## Chlorocebus sabaeus Pre-mRNA processing factor 4 (PRPF4)

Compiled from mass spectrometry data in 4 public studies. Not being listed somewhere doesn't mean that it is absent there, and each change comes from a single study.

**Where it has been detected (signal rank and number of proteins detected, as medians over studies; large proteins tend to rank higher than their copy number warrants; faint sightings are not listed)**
- Vero E6 cells: rank 1100 of 5100 (2 studies, 980 to 1100)
- Vero E6 cells (Chlorocebus sabaeus with Severe acute respiratory syndrome coronavirus 2): rank 1300 of 4400 (3 studies, 1000 to 2200)
- COS-7 cells: rank 2700 of 7900 (1 study)